**PF3D7_1471400 (Diacylglycerol kinase) in Plasmodium falciparum**

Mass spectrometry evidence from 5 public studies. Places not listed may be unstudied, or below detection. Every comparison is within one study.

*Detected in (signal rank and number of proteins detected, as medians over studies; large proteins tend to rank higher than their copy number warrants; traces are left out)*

• gametocytes: rank 510 of 4300 (1 study)
• stage V gametocytes: rank 890 of 2300 (1 study)
• asexual blood stage (Plasmodium falciparum with Homo sapiens): rank 1500 of 5900 (1 study)
• cultured cells: rank 1600 of 3800 (2 studies, 1300 to 1900)
• cultured cells (Plasmodium falciparum with Homo sapiens): rank 1600 of 2500 (1 study)